Homo sapiens Coiled-coil domain-containing protein 160 (CCDC160)

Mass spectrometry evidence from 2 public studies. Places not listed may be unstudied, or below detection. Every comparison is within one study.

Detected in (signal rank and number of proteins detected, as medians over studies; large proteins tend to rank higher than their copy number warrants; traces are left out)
* blastocyst | #1500 of 5800 (1 study)
* 2-cell embryo | #3900 of 6100 (1 study)

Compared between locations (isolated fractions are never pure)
* neurites vs somata, wild-type ZNF804A [Homo sapiens iPSC-derived cortical neurons]: 1.8x lower (n=5)